Prefoldin subunit 2, putative (PF3D7_1416900) in Plasmodium falciparum

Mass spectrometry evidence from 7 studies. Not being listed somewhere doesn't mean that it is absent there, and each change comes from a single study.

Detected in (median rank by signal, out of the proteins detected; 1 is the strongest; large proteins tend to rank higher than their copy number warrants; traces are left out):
stage V gametocytes | rank 140 of 2300 (1 study)
cultured cells | rank 450 of 3800 (2 studies, 180 to 710)
asexual blood stage (Plasmodium falciparum with Homo sapiens) | rank 620 of 5900 (1 study)
gametocytes | rank 530 of 4300 (1 study)
cultured cells (Plasmodium falciparum with Homo sapiens) | rank 830 of 2500 (1 study)

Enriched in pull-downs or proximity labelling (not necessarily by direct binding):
PhIL1-BirA-GFP with biotin vs wild-type 3D7 with biotin, in streptavidin pull-downs from Plasmodium falciparum PfPhIL1-BirA-GFP blood-stage parasites vs streptavidin pull-downs from Plasmodium falciparum 3D7 blood-stage parasites: 2.4× (n=2)
PfSAMS-GFP-BirA pull-down vs wild-type NF54 control pull-down, in streptavidin pull-downs from schizont-stage Plasmodium falciparum NF54 parasites cultured in human erythrocytes: 3.2× (n=3)